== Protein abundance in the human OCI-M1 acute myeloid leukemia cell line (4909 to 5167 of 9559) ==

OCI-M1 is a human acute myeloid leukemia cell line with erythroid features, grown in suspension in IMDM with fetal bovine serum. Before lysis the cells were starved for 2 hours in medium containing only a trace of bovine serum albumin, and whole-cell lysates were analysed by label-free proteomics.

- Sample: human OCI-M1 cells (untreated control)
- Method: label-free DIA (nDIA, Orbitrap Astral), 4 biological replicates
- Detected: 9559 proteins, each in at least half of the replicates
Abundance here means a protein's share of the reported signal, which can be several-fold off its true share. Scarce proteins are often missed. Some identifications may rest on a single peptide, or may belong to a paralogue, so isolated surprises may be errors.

rank	gene	description	abundance (ppm)
4909	VMA12	Vacuolar ATPase assembly protein VMA12	18
4910	HAUS6	HAUS augmin-like complex subunit 6	18
4911	EIF2AK4	eIF-2-alpha kinase GCN2	18
4912	LPP	Lipoma-preferred partner	18
4913	INSR	Insulin receptor	18
4914	GPATCH11	G patch domain-containing protein 11	18
4915	SLC25A40	Mitochondrial glutathione transporter SLC25A40	18
4916	GALT	Galactose-1-phosphate uridylyltransferase	18
4917	BET1L	BET1-like protein	18
4918	TBC1D22A	TBC1 domain family member 22A	18
4919	SGTB	Small glutamine-rich tetratricopeptide repeat-containing protein beta	18
4920	ZNF687	Zinc finger protein 687	18
4921	FERMT1	Fermitin family homolog 1	18
4922	ZC3H7A	Zinc finger CCCH domain-containing protein 7A	18
4923	RRN3	RNA polymerase I-specific transcription initiation factor RRN3	18
4924	TCF25	Ribosome quality control complex subunit TCF25	18
4925	COX17	Cytochrome c oxidase copper chaperone	18
4926	WIPI2	WD repeat domain phosphoinositide-interacting protein 2	18
4927	RFX3	Transcription factor RFX3	18
4928	YEATS2	YEATS domain-containing protein 2	18
4929	BUB1B	Mitotic checkpoint serine/threonine-protein kinase BUB1 beta	18
4930	RETSAT	All-trans-retinol 13,14-reductase	18
4931	SLC12A9	Solute carrier family 12 member 9	18
4932	OBSL1	Obscurin-like protein 1	18
4933	RASSF2	Ras association domain-containing protein 2	18
4934	HEATR6	HEAT repeat-containing protein 6	18
4935	CLCN7	H(+)/Cl(-) exchange transporter 7	18
4936	ITSN2	Intersectin-2	18
4937	COA1	Cytochrome c oxidase assembly factor 1 homolog	18
4938	CEP131	Centrosomal protein of 131 kDa	18
4939	SCYL3	Protein-associating with the carboxyl-terminal domain of ezrin	18
4940	CXXC1	CXXC-type zinc finger protein 1	18
4941	RPAP1	RNA polymerase II-associated protein 1	18
4942	SELPLG	P-selectin glycoprotein ligand 1	18
4943	TMEM186	Transmembrane protein 186	18
4944	NMNAT3	Nicotinamide/nicotinic acid mononucleotide adenylyltransferase 3	18
4945	MAZ	Myc-associated zinc finger protein	18
4946	FLYWCH1	FLYWCH-type zinc finger-containing protein 1	18
4947	COMMD5	COMM domain-containing protein 5	18
4948	ERF	ETS domain-containing transcription factor ERF	18
4949	TRPT1	tRNA 2'-phosphotransferase 1	18
4950	NUDT9	ADP-ribose pyrophosphatase, mitochondrial	18
4951	JAGN1	Protein jagunal homolog 1	18
4952	IFIT2	Interferon-induced protein with tetratricopeptide repeats 2	18
4953	HDAC3	Histone deacetylase 3	18
4954	NDE1	Nuclear distribution protein nudE homolog 1	18
4955	APAF1	Apoptotic protease-activating factor 1	18
4956	MAP3K7	Mitogen-activated protein kinase kinase kinase 7	18
4957	CD320	CD320 antigen	18
4958	RBFOX2	RNA binding protein fox-1 homolog 2	18
4959	LIN54	Protein lin-54 homolog	18
4960	SAMD4B	Protein Smaug homolog 2	18
4961	PTPRM	Receptor-type tyrosine-protein phosphatase mu	18
4962	SRR	Serine racemase	18
4963	PDE4DIP	Myomegalin	18
4964	F13A1	Coagulation factor XIII A chain	18
4965	NKTR	NK-tumor recognition protein	18
4966	OASL	2'-5'-oligoadenylate synthase-like protein	18
4967	ULK3	Serine/threonine-protein kinase ULK3	18
4968	TMEM177	Transmembrane protein 177	18
4969	RBM6	RNA-binding protein 6	18
4970	BRD1	Bromodomain-containing protein 1	18
4971	ADAM15	Disintegrin and metalloproteinase domain-containing protein 15	18
4972	NFKBIB	NF-kappa-B inhibitor beta	18
4973	CCDC91	Coiled-coil domain-containing protein 91	18
4974	GOLIM4	Golgi integral membrane protein 4	18
4975	RAMACL	RNA guanine-N7 methyltransferase-activating subunit-like protein	18
4976	NUP210	Nuclear pore membrane glycoprotein 210	18
4977	ZMYM4	Zinc finger MYM-type protein 4	18
4978	PANX1	Pannexin-1	18
4979	SETD1A	Histone-lysine N-methyltransferase SETD1A	18
4980	MTM1	Myotubularin	18
4981	CEP250	Centrosome-associated protein CEP250	18
4982	TAF12	Transcription initiation factor TFIID subunit 12	18
4983	FASTKD1	FAST kinase domain-containing protein 1, mitochondrial	18
4984	SUN1	SUN domain-containing protein 1	18
4985	ZMAT2	Zinc finger matrin-type protein 2	18
4986	PSMG4	Proteasome assembly chaperone 4	18
4987	C19orf25	UPF0449 protein C19orf25	18
4988	ADO	2-aminoethanethiol dioxygenase	18
4989	NDST3	Bifunctional heparan sulfate N-deacetylase/N-sulfotransferase 3	18
4990	GPHN	Gephyrin	18
4991	POLR3G	DNA-directed RNA polymerase III subunit RPC7	18
4992	ZNF579	Zinc finger protein 579	18
4993	CCDC18	Coiled-coil domain-containing protein 18	18
4994	CDYL	Chromodomain Y-like protein	18
4995	ATM	Serine-protein kinase ATM	18
4996	PDF	Peptide deformylase, mitochondrial	18
4997	MARK3	MAP/microtubule affinity-regulating kinase 3	18
4998	ATP2C1	Calcium-transporting ATPase type 2C member 1	18
4999	CD82	CD82 antigen	18
5000	NSMCE1	Non-structural maintenance of chromosomes element 1 homolog	18
5001	TRIM4	E3 ubiquitin-protein ligase TRIM4	18
5002	GMEB2	Glucocorticoid modulatory element-binding protein 2	18
5003	MALT1	Mucosa-associated lymphoid tissue lymphoma translocation protein 1	18
5004	BRPF1	Peregrin	18
5005	DMAC2	Distal membrane-arm assembly complex protein 2	18
5006	DIAPH3	Protein diaphanous homolog 3	18
5007	ANKS1A	Ankyrin repeat and SAM domain-containing protein 1A	18
5008	PTPMT1	Phosphatidylglycerophosphatase and protein-tyrosine phosphatase 1	18
5009	ACTR8	Actin-related protein 8	18
5010	SMG9	Nonsense-mediated mRNA decay factor SMG9	18
5011	CBR4	3-oxoacyl-[acyl-carrier-protein] reductase	18
5012	BAG4	BAG family molecular chaperone regulator 4	18
5013	GSTM2	Glutathione S-transferase Mu 2	18
5014	CDCA5	Sororin	18
5015	OSBP2	Oxysterol-binding protein 2	18
5016	ANLN	Anillin	18
5017	ABL2	Tyrosine-protein kinase ABL2	18
5018	DGUOK	Deoxyguanosine kinase, mitochondrial	18
5019	GLT8D1	Glycosyltransferase 8 domain-containing protein 1	18
5020	POLR2I	DNA-directed RNA polymerase II subunit RPB9	18
5021	MICAL2	[F-actin]-monooxygenase MICAL2	18
5022	C3orf38	Uncharacterized protein C3orf38	18
5023	CENPS	Centromere protein S	18
5024	TSPAN14	Tetraspanin-14	18
5025	INTS6	Integrator complex subunit 6	18
5026	PTAR1	Protein prenyltransferase alpha subunit repeat-containing protein 1	18
5027	THAP12	52 kDa repressor of the inhibitor of the protein kinase	18
5028	TARBP1	tRNA (guanosine(18)-2'-O)-methyltransferase TARBP1	18
5029	SKA3	Spindle and kinetochore-associated protein 3	18
5030	DPYD	Dihydropyrimidine dehydrogenase [NADP(+)]	18
5031	PIK3CB	Phosphatidylinositol 4,5-bisphosphate 3-kinase catalytic subunit beta isoform	18
5032	HEATR5B	HEAT repeat-containing protein 5B	18
5033	ATPAF2	ATP synthase mitochondrial F1 complex assembly factor 2	18
5034	SCIN	Scinderin	18
5035	ITPRIP	Inositol 1,4,5-trisphosphate receptor-interacting protein	18
5036	DCAF6	DDB1- and CUL4-associated factor 6	18
5037	NTHL1	Endonuclease III-like protein 1	18
5038	DESI1	Desumoylating isopeptidase 1	18
5039	NXF3	Nuclear RNA export factor 3	18
5040	TNFRSF10A	Tumor necrosis factor receptor superfamily member 10A	18
5041	ETFRF1	Electron transfer flavoprotein regulatory factor 1	18
5042	TYW5	tRNA wybutosine-synthesizing protein 5	18
5043	GTF2A1	Transcription initiation factor IIA subunit 1	18
5044	GEMIN7	Gem-associated protein 7	17
5045	HSBP1	Heat shock factor-binding protein 1	17
5046	ARMH3	Armadillo-like helical domain-containing protein 3	17
5047	TRIM5	Tripartite motif-containing protein 5	17
5048	CHAF1A	Chromatin assembly factor 1 subunit A	17
5049	BLTP2	Bridge-like lipid transfer protein family member 2	17
5050	MIA2	Melanoma inhibitory activity protein 2	17
5051	CDC37L1	Hsp90 co-chaperone Cdc37-like 1	17
5052	RDH10	Retinol dehydrogenase 10	17
5053	GNA15	Guanine nucleotide-binding protein subunit alpha-15	17
5054	DHX40	Probable ATP-dependent RNA helicase DHX40	17
5055	SLC39A7	Zinc transporter SLC39A7	17
5056	HAUS5	HAUS augmin-like complex subunit 5	17
5057	HDDC3	Guanosine-3',5'-bis(diphosphate) 3'-pyrophosphohydrolase MESH1	17
5058	GALNT6	Polypeptide N-acetylgalactosaminyltransferase 6	17
5059	HELZ2	3'-5' exoribonuclease HELZ2	17
5060	GMNN	Geminin	17
5061	CHCHD10	Coiled-coil-helix-coiled-coil-helix domain-containing protein 10, mitochondrial	17
5062	LAMC1	Laminin subunit gamma-1	17
5063	TRAPPC10	Trafficking protein particle complex subunit 10	17
5064	TRAF6	TNF receptor-associated factor 6	17
5065	ZC3H18	Zinc finger CCCH domain-containing protein 18	17
5066	TCP11L1	T-complex protein 11-like protein 1	17
5067	EHBP1	EH domain-binding protein 1	17
5068	CDK8	Cyclin-dependent kinase 8	17
5069	BLTP3A	Bridge-like lipid transfer protein family member 3A	17
5070	LRRC58	Leucine-rich repeat-containing protein 58	17
5071	HS1BP3	HCLS1-binding protein 3	17
5072	KDM6A	Lysine-specific demethylase 6A	17
5073	TASOR2	Protein TASOR 2	17
5074	BAZ2A	Bromodomain adjacent to zinc finger domain protein 2A	17
5075	ROMO1	Reactive oxygen species modulator 1	17
5076	TRIM32	E3 ubiquitin-protein ligase TRIM32	17
5077	FRRS1	Ferric-chelate reductase 1	17
5078	PXMP2	Peroxisomal membrane protein 2	17
5079	KDM4C	Lysine-specific demethylase 4C	17
5080	PREPL	Prolyl endopeptidase-like	17
5081	STEAP1	STEAP1 protein	17
5082	BLOC1S3	Biogenesis of lysosome-related organelles complex 1 subunit 3	17
5083	PHLDB1	Pleckstrin homology-like domain family B member 1	17
5084	MLLT1	Protein ENL	17
5085	SETD2	Histone-lysine N-methyltransferase SETD2	17
5086	NME2P1	Putative nucleoside diphosphate kinase	17
5087	BNIP2	BCL2/adenovirus E1B 19 kDa protein-interacting protein 2	17
5088	LIG4	DNA ligase 4	17
5089	GTF2H3	General transcription factor IIH subunit 3	17
5090	NAT14	Probable N-acetyltransferase 14	17
5091	KIAA0319L	Dyslexia-associated protein KIAA0319-like protein	17
5092	SSBP3	Single-stranded DNA-binding protein 3	17
5093	DDHD2	Triacylglycerol hydrolase DDHD2	17
5094	SEMA4C	Semaphorin-4C	17
5095	INF2	Inverted formin-2	17
5096	PTGR1	Prostaglandin reductase 1	17
5097	KLHL6	Kelch-like protein 6	17
5098	ZNFX1	NFX1-type zinc finger-containing protein 1	17
5099	CHPF	Chondroitin sulfate synthase 2	17
5100	LPGAT1	Acyl-CoA:lysophosphatidylglycerol acyltransferase 1	17
5101	ZAP70	Tyrosine-protein kinase ZAP-70	17
5102	FIGNL1	Fidgetin-like protein 1	17
5103	ANK2	Ankyrin-2	17
5104	MED10	Mediator of RNA polymerase II transcription subunit 10	17
5105	MAX	Protein max	17
5106	PGGT1B	Geranylgeranyl transferase type-1 subunit beta	17
5107	PLCB2	1-phosphatidylinositol 4,5-bisphosphate phosphodiesterase beta-2	17
5108	METTL15	12S rRNA N(4)-cytidine methyltransferase METTL15	17
5109	SMAD4	Mothers against decapentaplegic homolog 4	17
5110	NCOA7	Nuclear receptor coactivator 7	17
5111	DAPK3	Death-associated protein kinase 3	17
5112	RAC3	Ras-related C3 botulinum toxin substrate 3	17
5113	NCR3LG1	Natural cytotoxicity triggering receptor 3 ligand 1	17
5114	PANK3	Pantothenate kinase 3	17
5115	GPATCH8	G patch domain-containing protein 8	17
5116	TMEM41A	Transmembrane protein 41A	17
5117	ZDHHC5	Palmitoyltransferase ZDHHC5	17
5118	PALS1	Protein PALS1	17
5119	SIPA1	Signal-induced proliferation-associated protein 1	17
5120	FSAF1	40S small subunit processome assembly factor 1	17
5121	SPRYD7	SPRY domain-containing protein 7	17
5122	DCAF16	DDB1- and CUL4-associated factor 16	17
5123	MAGED1	Melanoma-associated antigen D1	17
5124	AVEN	Cell death regulator Aven	17
5125	NFATC3	Nuclear factor of activated T-cells, cytoplasmic 3	17
5126	DMGDH	Dimethylglycine dehydrogenase, mitochondrial	17
5127	ZNF292	Zinc finger protein 292	17
5128	MRPS21	Small ribosomal subunit protein bS21m	17
5129	VPS37C	Vacuolar protein sorting-associated protein 37C	17
5130	PBX2	Pre-B-cell leukemia transcription factor 2	17
5131	KLHL9	Kelch-like protein 9	17
5132	DNMBP	Dynamin-binding protein	17
5133	WDR45B	WD repeat domain phosphoinositide-interacting protein 3	17
5134	TOM1L1	TOM1-like protein 1	17
5135	GTF2A2	Transcription initiation factor IIA subunit 2	17
5136	LETMD1	LETM1 domain-containing protein 1	17
5137	SLC30A5	Proton-coupled zinc antiporter SLC30A5	17
5138	YTHDC2	3'-5' RNA helicase YTHDC2	17
5139	ST3GAL4	CMP-N-acetylneuraminate-beta-galactosamide-alpha-2,3-sialyltransferase 4	17
5140	DGKA	Diacylglycerol kinase alpha	17
5141	HAUS1	HAUS augmin-like complex subunit 1	17
5142	RIPK2	Receptor-interacting serine/threonine-protein kinase 2	17
5143	WDR76	WD repeat-containing protein 76	17
5144	PIGO	GPI ethanolamine phosphate transferase 3, catalytic subunit	17
5145	GTPBP8	GTP-binding protein 8	17
5146	IFI30	Gamma-interferon-inducible lysosomal thiol reductase	17
5147	EBAG9	Receptor-binding cancer antigen expressed on SiSo cells	17
5148	SEC22A	Vesicle-trafficking protein SEC22a	17
5149	CROT	Peroxisomal carnitine O-octanoyltransferase	17
5150	ZNF280C	Zinc finger protein 280C	17
5151	SKP2	S-phase kinase-associated protein 2	17
5152	SIRT2	NAD-dependent protein deacetylase sirtuin-2	17
5153	STK11IP	Serine/threonine-protein kinase 11-interacting protein	17
5154	UXS1	UDP-glucuronic acid decarboxylase 1	17
5155	SPTAN1	Spectrin alpha chain, non-erythrocytic 1	17
5156	TFDP1	Transcription factor Dp-1	17
5157	ARL5B	ADP-ribosylation factor-like protein 5B	17
5158	PHKA2	Phosphorylase b kinase regulatory subunit alpha, liver isoform	17
5159	UTP23	rRNA-processing protein UTP23 homolog	17
5160	G6PC3	Glucose-6-phosphatase 3	17
5161	SLC7A1	High affinity cationic amino acid transporter 1	17
5162	RMDN2	Regulator of microtubule dynamics protein 2	17
5163	C17orf75	Protein Njmu-R1	17
5164	NHSL3	NHS-like protein 3	17
5165	GON4L	GON-4-like protein	17
5166	DHRS3	Short-chain dehydrogenase/reductase 3	17
5167	ZNF787	Zinc finger protein 787	17